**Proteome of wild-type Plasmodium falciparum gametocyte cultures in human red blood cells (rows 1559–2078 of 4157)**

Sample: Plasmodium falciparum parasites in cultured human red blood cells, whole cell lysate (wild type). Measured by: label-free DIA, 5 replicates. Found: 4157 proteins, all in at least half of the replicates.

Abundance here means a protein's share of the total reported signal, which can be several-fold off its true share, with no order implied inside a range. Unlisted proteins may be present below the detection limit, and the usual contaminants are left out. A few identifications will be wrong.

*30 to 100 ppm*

| Gene | Protein |
| --- | --- |
| Adss | Adenylosuccinate synthetase |
| APN1 | Apurinic-apyrimidinic endonuclease 1 |
| CLAG3.1 | Cytoadherence-linked asexual protein 3.1 |
| GCbeta | Guanylate cyclase beta |
| GluPho | Bifunctional glucose-6-phosphate 1-dehydrogenase/6-phosphogluconolactonase |
| GST | Glutathione S-transferase |
| IscU | Iron-sulfur cluster assembly protein IscU |
| Isd11 | Protein Isd11 |
| LipL1 | Lipoate--protein ligase 1 |
| LSM1 | U6 snRNA-associated Sm-like protein LSm1 |
| LSM3 | U6 snRNA-associated Sm-like protein LSm3 |
| M18AAP | Aspartyl aminopeptidase |
| MAL7P1.13 | Uncharacterized protein |
| ORC1 | Origin recognition complex subunit 1 |
| ORC5 | Origin recognition complex subunit 5 |
| PF07_0021 | Uncharacterized protein PF07_0021 |
| PF11_0213 | Uncharacterized protein PF3D7_1120600 |
| PF13_0277 | Uncharacterized protein PF13_0277 |
| PF14_0013 | Uncharacterized J domain-containing protein PF3D7_1401100 |
| PF3D7_0102500 | Erythrocyte binding antigen-181 |
| PF3D7_0102800 | Seipin domain-containing protein, putative |
| PF3D7_0102900 | Aspartyl-tRNA synthetase |
| PF3D7_0105800 | Cyclin-dependent kinases regulatory subunit |
| PF3D7_0107700 | Dolichyl-diphosphooligosaccharide--protein glycosyltransferase subunit OST3/OST6, putative |
| PF3D7_0108400.1 | Mitochondrial carrier protein, putative |
| PF3D7_0109200 | Cleavage and polyadenylation specificity factor subunit 5 |
| PF3D7_0110400 | DNA-directed RNA polymerase II subunit RPB9, putative |
| PF3D7_0110500 | Bromodomain protein, putative |
| PF3D7_0110800 | Transcription initiation factor TFIIB, putative |
| PF3D7_0111000 | Kinesin-8, putative |
| PF3D7_0111500 | UMP-CMP kinase, putative |
| PF3D7_0201800 | Knob associated heat shock protein 40 |
| PF3D7_0205400 | PCI domain-containing protein, putative |
| PF3D7_0205600 | Uncharacterized protein |
| PF3D7_0206700 | Adenylosuccinate lyase |
| PF3D7_0208100.1 | C2 domain-containing protein |
| PF3D7_0211800 | Asparagine--tRNA ligase |
| PF3D7_0212100 | Transcription factor with AP2 domain(S) |
| PF3D7_0213500 | Tetratricopeptide repeat protein, putative |
| PF3D7_0215500 | CID domain-containing protein |
| PF3D7_0217900 | HotDog ACOT-type domain-containing protein |
| PF3D7_0218700 | Pre-mRNA-processing protein 45, putative |
| PF3D7_0220100 | DnaJ protein, putative |
| PF3D7_0302900 | Exportin-1, putative |
| PF3D7_0303100 | CLP1 P-loop domain-containing protein, putative |
| PF3D7_0303500 | Spindle pole body protein, putative |
| PF3D7_0304900 | Uncharacterized protein |
| PF3D7_0307400 | ATP-dependent Clp protease proteolytic subunit |
| PF3D7_0307500 | Protein FAM33A |
| PF3D7_0307700 | Uncharacterized protein |
| PF3D7_0307900 | Uncharacterized protein |
| PF3D7_0308000 | DNA polymerase delta small subunit, putative |
| PF3D7_0309100 | Uncharacterized protein |
| PF3D7_0309500 | Asparagine synthase (glutamine-hydrolyzing) |
| PF3D7_0309800 | YTH domain-containing protein, putative |
| PF3D7_0310700 | Trafficking protein particle complex subunit |
| PF3D7_0311100 | Pre-mRNA splicing factor, putative |
| PF3D7_0311300 | Phosphatidylinositol 3- and 4-kinase, putative |
| PF3D7_0311400 | Kinase-related protein PKRP, putative |
| PF3D7_0312100 | E3 ubiquitin-protein ligase |
| PF3D7_0312400 | Glycogen synthase kinase 3 |
| PF3D7_0313400 | ATPase AAA-type core domain-containing protein |
| PF3D7_0314000 | HSP20-like chaperone, putative |
| PF3D7_0318400 | Uncharacterized protein |
| PF3D7_0319000 | P-type phospholipid transporter |
| PF3D7_0322300 | O-acyltransferase |
| PF3D7_0323100 | Rab-GAP TBC domain-containing protein |
| PF3D7_0403400 | C2H2-type domain-containing protein |
| PF3D7_0405000 | ATP-dependent RNA helicase DDX51, putative |
| PF3D7_0405700 | Lysine decarboxylase, putative |
| PF3D7_0405800 | Uncharacterized protein |
| PF3D7_0406400 | Cytosolic glyoxalase II |
| PF3D7_0406700 | KLRAQ domain-containing protein |
| PF3D7_0407500 | Mitochondrial carrier protein, putative |
| PF3D7_0409000 | Uncharacterized protein |
| PF3D7_0410600 | Hsp70 nucleotide exchange factor FES1 |
| PF3D7_0411100 | Mediator of RNA polymerase II transcription subunit 8, putative |
| PF3D7_0411200 | tRNA(Ile)-2-lysyl-cytidine synthase |
| PF3D7_0412200 | Uncharacterized protein |
| PF3D7_0413700 | Lysine decarboxylase-like protein, putative |
| PF3D7_0413900 | Ubiquitin carboxyl-terminal hydrolase |
| PF3D7_0414300 | Rab5-interacting protein, putative |
| PF3D7_0416000 | RNA-binding protein, putative |
| PF3D7_0416400 | Histone acetyltransferase |
| PF3D7_0417200 | Bifunctional dihydrofolate reductase-thymidylate synthase |
| PF3D7_0418100 | Protein SOC1, putative |
| PF3D7_0419400 | Oocyst capsule protein |
| PF3D7_0420000 | Zinc finger protein, putative |
| PF3D7_0502200 | Protein Mpv17, putative |
| PF3D7_0503200 | Origin recognition complex subunit 1 |
| PF3D7_0503900 | Phytanoyl-CoA dioxygenase |
| PF3D7_0506900 | RHOMBOID-like protein |
| PF3D7_0508500 | Guanidine nucleotide exchange factor |
| PF3D7_0508800 | Single-stranded DNA-binding protein |
| PF3D7_0510700 | Uncharacterized protein |
| PF3D7_0514000 | Tubulin--tyrosine ligase-like protein 9 |
| PF3D7_0514200 | Uncharacterized protein |
| PF3D7_0514900 | Uncharacterized protein |
| PF3D7_0515900 | NLI interacting factor-like phosphatase, putative |
| PF3D7_0519500 | CCR4 domain-containing protein 1, putative |
| PF3D7_0519600 | Zinc finger protein, putative |
| PF3D7_0520200 | Mediator of RNA polymerase II transcription subunit 17, putative |
| PF3D7_0520300 | U6 snRNA-associated Sm-like protein LSm2 |
| PF3D7_0520700 | CDC73 domain-containing protein, putative |
| PF3D7_0521900 | Uncharacterized protein |
| PF3D7_0522400 | Chorein N-terminal domain-containing protein |
| PF3D7_0522800 | Pre-mRNA-splicing factor BUD31, putative |
| PF3D7_0524400 | Ribosome-interacting GTPase 1, putative |
| PF3D7_0524600 | 50S ribosomal protein L12, apicoplast, putative |
| PF3D7_0526100 | Uncharacterized protein |
| PF3D7_0526200.1 | ADP-ribosylation factor GTPase-activating protein, putative |
| PF3D7_0526800 | Uncharacterized protein |
| PF3D7_0527100 | Ubiquitin-conjugating enzyme E2 N, putative |
| PF3D7_0528400 | Palmitoyltransferase |
| PF3D7_0530000 | Uncharacterized protein |
| PF3D7_0530300 | Uncharacterized protein |
| PF3D7_0532300 | PRESAN domain-containing protein |
| PF3D7_0602600 | SAC3 domain-containing protein, putative |
| PF3D7_0603200 | Mitochondrial chaperone BCS1, putative |
| PF3D7_0603500 | Cation/H+ antiporter |
| PF3D7_0605400 | Calcium-binding protein, putative |
| PF3D7_0606500 | Polypyrimidine tract-binding protein, putative |
| PF3D7_0606800 | VFT protein |
| PF3D7_0607200 | RING zinc finger protein, putative |
| PF3D7_0609500 | VWFA domain-containing protein |
| PF3D7_0612900 | Nucleolar GTP-binding protein 1 |
| PF3D7_0613500 | AP-3 complex subunit beta, putative |
| PF3D7_0613900 | Myosin E, putative |
| PF3D7_0614400 | Pre-mRNA-splicing factor CWF7, putative |
| PF3D7_0615300 | GPI-anchored wall transfer protein 1, putative |
| PF3D7_0615700 | RNA and export factor binding protein, putative |
| PF3D7_0617300 | RRM domain-containing protein |
| PF3D7_0618200 | Uncharacterized protein |
| PF3D7_0618900.1 | Phosphatidylinositol N-acetylglucosaminyltransferase subunit GPI1 |
| PF3D7_0619000.1 | FPL domain-containing protein |
| PF3D7_0619300 | Uncharacterized protein |
| PF3D7_0621900 | Signal recognition particle subunit SRP68, putative |
| PF3D7_0622200 | Radical SAM protein, putative |
| PF3D7_0622800 | Leucyl-tRNA synthetase |
| PF3D7_0623500 | Superoxide dismutase [Fe] |
| PF3D7_0624900 | GAS8-like protein, putative |
| PF3D7_0626400 | CRAL/TRIO domain-containing protein, putative |
| PF3D7_0626500 | Uncharacterized protein |
| PF3D7_0626600 | Uncharacterized protein |
| PF3D7_0627300 | E3 ubiquitin-protein ligase RNF5, putative |
| PF3D7_0629400 | Polyadenylate-binding protein 3, putative |
| PF3D7_0631000 | Tetratricopeptide repeat protein, putative |
| PF3D7_0702300 | Sporozoite threonine and asparagine-rich protein |
| PF3D7_0703300 | Uncharacterized protein |
| PF3D7_0704300 | Uncharacterized protein |
| PF3D7_0705000 | mRNA (guanine-N(7)-)-methyltransferase |
| PF3D7_0705500 | Inositol-phosphate phosphatase, putative |
| PF3D7_0707200 | Uncharacterized protein |
| PF3D7_0708100 | DNA-directed RNA polymerases I, II, and III subunit RPABC5, putative |
| PF3D7_0708500 | Heat shock protein 86 family protein |
| PF3D7_0709300 | Mediator of RNA polymerase II transcription subunit 14 |
| PF3D7_0710200 | Uncharacterized protein |
| PF3D7_0713400 | GPCR-like receptor SR25 |
| PF3D7_0718100 | Exported serine/threonine protein kinase |
| PF3D7_0719500 | LEM3/CDC50 family protein, putative |
| PF3D7_0719800 | Uncharacterized protein |
| PF3D7_0720000 | Exosome complex component CSL4, putative |
| PF3D7_0720400 | Apoptosis-inducing factor, putative |
| PF3D7_0723800 | NE-rich protein |
| PF3D7_0724300 | Ubiquinone biosynthesis O-methyltransferase, putative |
| PF3D7_0725200 | Mago nashi protein homologue, putative |
| PF3D7_0728600 | RING zinc finger protein, putative |
| PF3D7_0729400 | Ribosome biogenesis protein BRX1, putative |
| PF3D7_0729500 | mRNA (N6-adenosine)-methyltransferase, putative |
| PF3D7_0730200 | AP complex subunit beta |
| PF3D7_0731300 | PRESAN domain-containing protein |
| PF3D7_0731600 | Acyl-CoA synthetase |
| PF3D7_0801900 | Lysine-specific histone demethylase, putative |
| PF3D7_0802000 | Glutamate dehydrogenase, putative |
| PF3D7_0803000 | Peptidyl-prolyl cis-trans isomerase |
| PF3D7_0803500 | AAA family ATPase, putative |
| PF3D7_0804900 | GTPase-activating protein, putative |
| PF3D7_0806300 | Ferlin-like protein, putative |
| PF3D7_0807200 | Uncharacterized protein |
| PF3D7_0809250 | Uncharacterized protein |
| PF3D7_0809500 | Histone acetyltransferase subunit NuA4, putative |
| PF3D7_0809600 | Separase |
| PF3D7_0810700 | Uncharacterized protein |
| PF3D7_0810800 | 6-hydroxymethyl-7,8-dihydropterin pyrophosphokinase |
| PF3D7_0811000 | Cullin-1, putative |
| PF3D7_0811300 | CCR4-associated factor 1 |
| PF3D7_0813000 | Uncharacterized protein |
| PF3D7_0813500 | PUB domain-containing protein, putative |
| PF3D7_0815300 | FAD-dependent monooxygenase, putative |
| PF3D7_0815800 | Vacuolar protein sorting-associated protein 9, putative |
| PF3D7_0816400 | EF-hand calcium-binding domain-containing protein, putative |
| PF3D7_0816700 | Trafficking protein particle complex subunit 2-like protein, putative |
| PF3D7_0818000 | U4/U6.U5 small nuclear ribonucleoprotein, putative |
| PF3D7_0821600 | Polyribonucleotide 5'-hydroxyl-kinase Clp1, putative |
| PF3D7_0822900 | Uncharacterized protein |
| PF3D7_0823700 | Mitochondrial import receptor subunit TOM7, putative |
| PF3D7_0826100 | HECT-like E3 ubiquitin ligase, putative |
| PF3D7_0826500 | Ubiquitin conjugation factor E4 B, putative |
| PF3D7_0827300 | Uncharacterized protein |
| PF3D7_0827700 | Magnesium transporter, putative |
| PF3D7_0829100 | Coiled-coil domain-containing protein 124, putative |
| PF3D7_0830400 | CRA domain-containing protein, putative |
| PF3D7_0830600 | PRESAN domain-containing protein |
| PF3D7_0831600 | Cytoadherence linked asexual protein 8 |
| PF3D7_0902200 | Serine/threonine protein kinase, FIKK family |
| PF3D7_0905600 | WD repeat-containing protein 66, putative |
| PF3D7_0907600 | Translation initiation factor SUI1, putative |
| PF3D7_0908300.1 | DUF1084 domain-containing protein |
| PF3D7_0909400 | Exoribonuclease, putative |
| PF3D7_0910900 | DNA primase large subunit |
| PF3D7_0916400 | Uncharacterized protein |
| PF3D7_0916500 | Ubiquitin fusion degradation protein 1 |
| PF3D7_0919800 | TLD domain-containing protein |
| PF3D7_0920700 | CRAL/TRIO domain-containing protein, putative |
| PF3D7_0921300 | RAP domain-containing protein |
| PF3D7_0922000 | Dynein intermediate chain, putative |
| PF3D7_0922600 | Glutamine synthetase, putative |
| PF3D7_0922900 | 3-oxoacyl-[acyl-carrier-protein] reductase |
| PF3D7_0924400 | Uncharacterized protein |
| PF3D7_0925500 | Thioredoxin-like protein 2 |
| PF3D7_0925600 | Protein yippee-like |
| PF3D7_0926100 | Protein kinase, putative |
| PF3D7_0926700 | Glutamine-dependent NAD(+) synthetase, putative |
| PF3D7_0927300 | Fumarate hydratase |
| PF3D7_0930400.1 | Zinc finger protein, putative |
| PF3D7_0930600.1 | Peptidyl-prolyl cis-trans isomerase |
| PF3D7_0931100 | Nucleolar protein Nop52, putative |
| PF3D7_0932000 | Uncharacterized protein |
| PF3D7_0932100 | Protein MAM3, putative |
| PF3D7_0933000 | CSTF domain-containing protein, putative |
| PF3D7_0933500 | Gamma-tubulin complex component, putative |
| PF3D7_0934100 | General transcription and DNA repair factor IIH helicase subunit XPD |
| PF3D7_0935100 | Protein kish |
| PF3D7_0935200 | Vacuolar protein sorting-associated protein 33, putative |
| PF3D7_0935600 | Gametocytogenesis-implicated protein |
| PF3D7_0936300 | Ring-exported protein 3 |
| PF3D7_1001700 | PRESAN domain-containing protein |
| PF3D7_1002800 | DnaJ protein, putative |
| PF3D7_1004200 | WD repeat-containing protein, putative |
| PF3D7_1007100 | Roadblock/LC7 domain-containing protein, putative |
| PF3D7_1008100 | Zinc finger protein, putative |
| PF3D7_1008500 | Protein GPR89, putative |
| PF3D7_1010900 | PIH1 N-terminal domain-containing protein |
| PF3D7_1012700 | Protein-serine/threonine phosphatase |
| PF3D7_1013600 | Uncharacterized protein |
| PF3D7_1014800 | EF-hand domain-containing protein |
| PF3D7_1015800 | Ribonucleoside-diphosphate reductase small chain, putative |
| PF3D7_1016100 | Uncharacterized protein |
| PF3D7_1019000 | Eukaryotic translation initiation factor 2A |
| PF3D7_1020700 | RNA cytidine acetyltransferase |
| PF3D7_1021500 | ATP-dependent RNA helicase ROK1, putative |
| PF3D7_1021700 | Chorein_N domain-containing protein |
| PF3D7_1023600 | DUF4200 domain-containing protein |
| PF3D7_1024500 | Uncharacterized protein |
| PF3D7_1025000 | EF-hand calcium-binding domain-containing protein, putative |
| PF3D7_1027400 | DNA-directed RNA polymerase II subunit RPB7, putative |
| PF3D7_1029900 | Origin recognition complex subunit 3 |
| PF3D7_1031600 | GYF domain-containing protein |
| PF3D7_1032600 | DUF155 domain-containing protein |
| PF3D7_1032800 | Protein phosphatase 1 regulatory subunit 22 |
| PF3D7_1033600 | Pre-mRNA-splicing factor CEF1, putative |
| PF3D7_1038100 | GDP dissociation inhibitor, putative |
| PF3D7_1038900 | Esterase, putative |
| PF3D7_1103600 | Actin-like protein, putative |
| PF3D7_1104600 | Radial spoke head protein, putative |
| PF3D7_1105600 | Translocon component PTEX88 |
| PF3D7_1107600 | Uncharacterized protein |
| PF3D7_1108000 | IWS1-like protein, putative |
| PF3D7_1111800 | Peptidyl-prolyl cis-trans isomerase, putative |
| PF3D7_1112400 | Nucleic acid binding protein, putative |
| PF3D7_1113100 | Protein tyrosine phosphatase |
| PF3D7_1113900 | Mitogen-activated protein kinase |
| PF3D7_1114100.2 | RHOMBOID-like protein |
| PF3D7_1114200 | GTPase-activating protein, putative |
| PF3D7_1115800 | Uncharacterized protein |
| PF3D7_1115900 | Palmitoyltransferase |
| PF3D7_1116600 | Dolichyl-diphosphooligosaccharide--protein glycotransferase |
| PF3D7_1118300 | Insulinase, putative |
| PF3D7_1119500 | AP-4 complex subunit mu, putative |
| PF3D7_1119900 | Protein transport protein SEC16, putative |
| PF3D7_1121000 | Palmitoyltransferase |
| PF3D7_1121400 | WD repeat-containing protein, putative |
| PF3D7_1123100 | Calcium-dependent protein kinase 7 |
| PF3D7_1125400 | Mitochondrial import inner membrane translocase subunit TIM44, putative |
| PF3D7_1126000 | Threonyl-tRNA synthetase |
| PF3D7_1126400 | Mediator of RNA polymerase II transcription subunit 21, putative |
| PF3D7_1126500 | WD repeat-containing protein, putative |
| PF3D7_1126600 | Steryl ester hydrolase, putative |
| PF3D7_1126700 | Autophagy-related protein 23, putative |
| PF3D7_1127100 | Deoxyuridine 5'-triphosphate nucleotidohydrolase |
| PF3D7_1127600 | CRAL/TRIO domain-containing protein, putative |
| PF3D7_1127800 | TFIIS central domain-containing protein, putative |
| PF3D7_1128000.1 | Uncharacterized protein |
| PF3D7_1131000 | RNA-binding protein s1, putative |
| PF3D7_1131500 | Uncharacterized protein |
| PF3D7_1131600 | Kelch domain-containing protein, putative |
| PF3D7_1132600 | Pre-mRNA-splicing factor 38 |
| PF3D7_1133600 | Uncharacterized protein |
| PF3D7_1133900 | Uncharacterized protein |
| PF3D7_1134200 | Ribosomal RNA-processing protein 12-like conserved domain-containing protein |
| PF3D7_1134500 | GPI inositol-deacylase |
| PF3D7_1134600 | Zinc finger protein, putative |
| PF3D7_1135000.1 | PQ-loop repeat-containing protein |
| PF3D7_1135400 | Uncharacterized protein |
| PF3D7_1136400 | Signal recognition particle subunit SRP72, putative |
| PF3D7_1137400 | UVB-resistance protein UVR8 homologue |
| PF3D7_1137700 | Calcium-binding protein, putative |
| PF3D7_1138800 | WD repeat-containing protein, putative |
| PF3D7_1139200 | VPS9 domain-containing protein, putative |
| PF3D7_1139300 | AP2 domain transcription factor, putative |
| PF3D7_1139500.1 | AAA family ATPase, putative |
| PF3D7_1139800 | Uncharacterized protein |
| PF3D7_1140400 | Uncharacterized protein |
| PF3D7_1140700 | Chromo domain-containing protein |
| PF3D7_1140800 | CID domain-containing protein |
| PF3D7_1141300 | PH domain-containing protein |
| PF3D7_1143100 | AP2 domain transcription factor AP2-O, putative |
| PF3D7_1144600 | Transcription initiation factor IIF subunit beta, putative |
| PF3D7_1144700 | Apicoplast import protein Tic20, putative |
| PF3D7_1146500 | Leucine-rich repeat protein |
| PF3D7_1200600 | Erythrocyte membrane protein 1, PfEMP1 |
| PF3D7_1200700 | Acyl-CoA synthetase |
| PF3D7_1200800 | Serine/threonine protein kinase, FIKK family |
| PF3D7_1202600 | Ribosome quality control complex subunit 2 |
| PF3D7_1204000 | Uncharacterized protein |
| PF3D7_1205700 | Targeted glyoxalase II |
| PF3D7_1205900 | DUF726-domain-containing protein |
| PF3D7_1206600 | DNA-directed RNA polymerase subunit beta |
| PF3D7_1207000 | Uncharacterized protein |
| PF3D7_1207800 | Uncharacterized protein |
| PF3D7_1209900 | ABC transporter B family member 7, putative |
| PF3D7_1211200 | Uncharacterized protein |
| PF3D7_1212900 | Bromodomain protein 2, putative |
| PF3D7_1214900 | Uncharacterized protein |
| PF3D7_1215800 | Radial spoke head protein 9, putative |
| PF3D7_1216200 | Glycerol-3-phosphate dehydrogenase |
| PF3D7_1216300 | Signal recognition particle subunit SRP19 |
| PF3D7_1217500 | Uncharacterized protein |
| PF3D7_1218300 | AP-2 complex subunit mu, putative |
| PF3D7_1219000 | Formin 2 |
| PF3D7_1220400 | Debranching enzyme-associated ribonuclease, putative |
| PF3D7_1222400 | AP2 domain transcription factor |
| PF3D7_1225600 | Uncharacterized protein PF3D7_1225600 |
| PF3D7_1227500 | Protein SOC2, putative |
| PF3D7_1227600 | Uncharacterized protein |
| PF3D7_1230000 | TBC domain-containing protein, putative |
| PF3D7_1233900 | Sentrin-specific protease 1 |
| PF3D7_1234000 | Thioredoxin domain-containing protein |
| PF3D7_1234600 | Protein TOC75, putative |
| PF3D7_1235000 | PIH1 domain-containing protein, putative |
| PF3D7_1235200 | H(+)-exporting diphosphatase |
| PF3D7_1235400 | TetQ family GTPase, putative |
| PF3D7_1236300 | Tetratricopeptide repeat protein |
| PF3D7_1236400 | Uncharacterized protein |
| PF3D7_1236900 | Uncharacterized protein |
| PF3D7_1237100 | Uncharacterized protein |
| PF3D7_1237200 | Uncharacterized protein |
| PF3D7_1238000 | COPI associated protein, putative |
| PF3D7_1238300 | Pre-mRNA-splicing factor CWC22, putative |
| PF3D7_1238400 | Uncharacterized protein |
| PF3D7_1239000 | HD superfamily phosphohydrolase protein, putative |
| PF3D7_1239700 | ATP-dependent zinc metalloprotease FTSH 1 |
| PF3D7_1239900 | Vacuolar protein sorting-associated protein 16, putative |
| PF3D7_1240100 | Early transcribed membrane protein 12 |
| PF3D7_1243900 | C2 domain-containing protein |
| PF3D7_1244800 | Translation machinery-associated protein 46, putative |
| PF3D7_1250200 | CSC1-like protein, putative |
| PF3D7_1250600 | Translation initiation factor eIF-2B subunit beta, putative |
| PF3D7_1251000 | HSP20-like chaperone, putative |
| PF3D7_1251200 | Coronin |
| PF3D7_1251400 | Uncharacterized protein |
| PF3D7_1252500 | Uncharacterized protein |
| PF3D7_1301600 | Erythrocyte binding antigen-140 |
| PF3D7_1303400 | LisH domain-containing protein, putative |
| PF3D7_1303700 | Tetratricopeptide repeat protein, putative |
| PF3D7_1304200.1 | Magnesium transporter |
| PF3D7_1305300 | Translational activator GCN1, putative |
| PF3D7_1307400 | Uncharacterized protein |
| PF3D7_1307800 | FHA domain-containing protein, putative |
| PF3D7_1308100 | CCAAT-binding transcription factor, putative |
| PF3D7_1308200 | Carbamoyl phosphate synthetase |
| PF3D7_1308400 | Uncharacterized protein |
| PF3D7_1309700 | Vacuolar protein sorting-associated protein 18, putative |
| PF3D7_1310300 | Zinc finger protein, putative |
| PF3D7_1313600 | Clu domain-containing protein |
| PF3D7_1319300 | tRNA (Guanine(26)-N(2))-dimethyltransferase, putative |
| PF3D7_1321800 | Vesicle transport protein |
| PF3D7_1322500 | Palmitoyltransferase |
| PF3D7_1323800 | Vacuolar protein sorting-associated protein 52, putative |
| PF3D7_1326800 | Syntaxin, Qa-SNARE family |
| PF3D7_1327700 | Regulator of nonsense transcripts 3B, putative |
| PF3D7_1328400 | DUF1279 domain-containing protein |
| PF3D7_1328500 | Alpha/beta-hydrolase, putative |
| PF3D7_1329300 | Chromatin assembly factor 1 subunit B, putative |
| PF3D7_1329700 | Apicoplast calcium binding protein 1 |
| PF3D7_1330500 | CTLH domain-containing protein, putative |
| PF3D7_1330600 | Elongation factor Tu |
| PF3D7_1331700 | Glutamine--tRNA ligase |
| PF3D7_1332300 | Trafficking protein particle complex subunit 2, putative |
| PF3D7_1332900 | Isoleucyl-tRNA synthetase |
| PF3D7_1333400 | AMMECR1 domain-containing protein |
| PF3D7_1334100 | Origin recognition complex subunit 1 |
| PF3D7_1334500 | MSP7-like protein |
| PF3D7_1336200 | Uncharacterized protein |
| PF3D7_1339600 | Uncharacterized protein |
| PF3D7_1339700 | Uncharacterized protein |
| PF3D7_1340500 | DIX domain-containing protein |
| PF3D7_1342300 | Tetratricopeptide repeat protein, putative |
| PF3D7_1342800 | Phosphoenolpyruvate carboxykinase (ATP) |
| PF3D7_1344100 | TLD domain-containing protein, putative |
| PF3D7_1345400 | Uncharacterized protein |
| PF3D7_1347700 | CTP:phosphoethanolamine cytidylyltransferase |
| PF3D7_1347900 | Uncharacterized protein |
| PF3D7_1348400 | Uncharacterized protein |
| PF3D7_1349800 | GPN-loop GTPase 3 |
| PF3D7_1350100 | Lysine--tRNA ligase |
| PF3D7_1350900 | AP2 domain transcription factor AP2-O4, putative |
| PF3D7_1351200 | Glyco_hydro_35 domain-containing protein |
| PF3D7_1351900 | Uncharacterized protein |
| PF3D7_1357400 | DUF4211 domain-containing protein |
| PF3D7_1357500 | DNA helicase, putative |
| PF3D7_1357700 | U3 small nucleolar RNA-associated protein 21, putative |
| PF3D7_1358100 | Sas10 domain-containing protein, putative |
| PF3D7_1359200 | High mobility group protein B4, putative |
| PF3D7_1360100 | RNA-binding protein, putative |
| PF3D7_1360300 | Uncharacterized protein |
| PF3D7_1361100 | Protein transport protein Sec24A |
| PF3D7_1361800 | Glideosome-associated connector |
| PF3D7_1364000 | Swt1-like HEPN domain-containing protein |
| PF3D7_1364200 | Nucleoporin NUP205, putative |
| PF3D7_1365500 | Aminomethyltransferase, mitochondrial, putative |
| PF3D7_1365800 | Uncharacterized protein |
| PF3D7_1367400 | Uncharacterized protein |
| PF3D7_1367700 | Alanine--tRNA ligase |
| PF3D7_1368200 | ABC transporter E family member 1, putative |
| PF3D7_1401600 | PRESAN domain-containing protein |
| PF3D7_1402700 | U2 snRNP-associated SURP motif-containing protein, putative |
| PF3D7_1405400 | DNA mismatch repair protein, putative |
| PF3D7_1405600 | Ribonucleoside-diphosphate reductase small chain, putative |
| PF3D7_1406100 | Tubby domain-containing protein, putative |
| PF3D7_1406500 | WD repeat-containing protein 65, putative |
| PF3D7_1407300 | Pre-mRNA-splicing factor 38B, putative |
| PF3D7_1408200 | AP2 domain transcription factor AP2-G2, putative |
| PF3D7_1408800 | Uncharacterized protein |
| PF3D7_1410300 | WD repeat-containing protein, putative |
| PF3D7_1410800 | Ankyrin-repeat protein, putative |
| PF3D7_1411100.1 | Uncharacterized protein |
| PF3D7_1412700 | AAA family ATPase, putative |
| PF3D7_1414400 | Serine/threonine-protein phosphatase |
| PF3D7_1414600 | GTP--RNA guanylyltransferase |
| PF3D7_1414900 | ATP-dependent protease, putative |
| PF3D7_1415500 | Uncharacterized protein |
| PF3D7_1415700 | Serine palmitoyltransferase, putative |
| PF3D7_1416000 | Uncharacterized protein |
| PF3D7_1416500 | Glutamate dehydrogenase |
| PF3D7_1419600 | Uncharacterized protein |
| PF3D7_1420000 | Splicing factor 3B subunit 4, putative |
| PF3D7_1421000 | DIX domain-containing protein, putative |
| PF3D7_1421100 | Uncharacterized protein |
| PF3D7_1421900 | Copper transporter |
| PF3D7_1422800 | Actin-related protein, putative |
| PF3D7_1423800 | Vacuolar protein sorting-associated protein 3, putative |
| PF3D7_1425200 | Enoyl-CoA hydratase, putative |
| PF3D7_1426700 | Phosphoenolpyruvate carboxylase |
| PF3D7_1427300 | t-SNARE coiled-coil homology domain-containing protein |
| PF3D7_1427800 | Exosome complex component RRP41 |
| PF3D7_1429200 | AP2 domain transcription factor AP2-O3, putative |
| PF3D7_1432900 | SF-assemblin, putative |
| PF3D7_1433400 | Zinc finger protein, putative |
| PF3D7_1434500 | Dynein-related AAA-type ATPase, putative |
| PF3D7_1435600 | Uncharacterized protein |
| PF3D7_1439300 | Sad1/UNC domain-containing protein, putative |
| PF3D7_1443100 | Uncharacterized protein |
| PF3D7_1443700 | Dephospho-CoA kinase, putative |
| PF3D7_1443900 | Heat shock protein 90, putative |
| PF3D7_1445200 | ATP-dependent RNA helicase MAK5, putative |
| PF3D7_1445400 | Protein serine/threonine kinase-1 |
| PF3D7_1445600 | RNA-binding protein, putative |
| PF3D7_1451000 | Uncharacterized protein |
| PF3D7_1451200 | Uncharacterized protein |
| PF3D7_1452300 | Derlin |
| PF3D7_1452800 | Uncharacterized protein |
| PF3D7_1453000 | Uncharacterized protein |
| PF3D7_1454700 | 6-phosphogluconate dehydrogenase, decarboxylating |
| PF3D7_1455400 | Hemolysin III |
| PF3D7_1456700 | Armadillo repeat protein |
| PF3D7_1458600 | Zinc finger protein, putative |
| PF3D7_1458900 | Golgi apparatus membrane protein TVP23 homolog |
| PF3D7_1459200 | WD repeat-containing protein, putative |
| PF3D7_1459300 | OPA3-like protein, putative |
| PF3D7_1461400 | MORN repeat protein, putative |
| PF3D7_1461800 | Uncharacterized protein |
| PF3D7_1464500 | Uncharacterized protein |
| PF3D7_1465200 | Mediator of RNA polymerase II transcription subunit 4, putative |
| PF3D7_1465600 | Plasmepsin 8 |
| PF3D7_1466200 | Early gametocyte enriched phosphoprotein EGXP |
| PF3D7_1466400 | AP2 domain transcription factor AP2-EXP |
| PF3D7_1466700 | 60S ribosome subunit biogenesis protein NIP7 homolog |
| PF3D7_1467000 | Magnesium transporter, putative |
| PF3D7_1468300 | Leucine-rich repeat protein |
| PF3D7_1470600 | RAP protein, putative |
| PF3D7_1472000 | Pre-mRNA-splicing factor ISY1, putative |
| PF3D7_1472100 | Protein YIPF |
| PF3D7_1476300 | PRESAN domain-containing protein |
| PFD0725c | ATPase ASNA1 homolog |
| PFE0100w | RING finger protein PFE0100w |
| PFE0165w | Cofilin/actin-depolymerizing factor homolog 1 |
| PFE1050w | Adenosylhomocysteinase |
| PKG | cGMP-dependent protein kinase |
| PMIX | Plasmepsin IX |
| PMX | Plasmepsin X |
| proRS | Proline--tRNA ligase |
| Sir2A | NAD-dependent protein deacylase Sir2A |
| SODB | Superoxide dismutase [Fe] |
| SufS | Cysteine desulfurase SufS |
| TRAPPC5 | Trafficking protein particle complex subunit 5 |
| TRX1 | Thioredoxin 1 |
| TRX3 | Thioredoxin 3 |
| YVH1 | Dual specificity protein phosphatase YVH1 |
| ZIPCO | Putative metal ion transporter ZIPCO |